**PSMB4 (Proteasome subunit beta), Cavia porcellus**

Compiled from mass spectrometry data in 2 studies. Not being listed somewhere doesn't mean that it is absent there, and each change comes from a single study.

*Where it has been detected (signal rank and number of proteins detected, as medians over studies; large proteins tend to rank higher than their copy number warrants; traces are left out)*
* cochlea — #630 of 1300 (1 study)
* choroid — #1700 of 6700 (1 study)
* sclera — #1800 of 6100 (1 study)
* retina — #1900 of 6600 (1 study)